# GH13542p (vap), Drosophila melanogaster

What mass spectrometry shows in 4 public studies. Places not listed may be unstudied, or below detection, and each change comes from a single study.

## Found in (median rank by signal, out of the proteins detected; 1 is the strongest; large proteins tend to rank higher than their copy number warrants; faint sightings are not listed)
S2R+ cells | rank 1400 of 4200 (1 study)
head | rank 3000 of 5800 (2 studies, 2500 to 3500)

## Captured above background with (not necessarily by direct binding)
oligo-dT polyA+ RNA pull-downs from Drosophila S2 cells | formaldehyde crosslinked vs non-crosslinked | 6.1-fold (n=3)